Aconitate hydratase (OsJ_09326) in Oryza sativa [B9FAY8]

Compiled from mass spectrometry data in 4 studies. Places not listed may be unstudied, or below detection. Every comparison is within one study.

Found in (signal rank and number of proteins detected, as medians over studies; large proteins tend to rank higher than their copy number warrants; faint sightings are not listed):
- leaf  #200 of 7700 (4 studies, 78 to 630)
- seed  #910 of 6000 (1 study)

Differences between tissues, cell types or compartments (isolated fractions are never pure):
- Oryza sativa | seed vs leaf | 6.9x lower (n=3)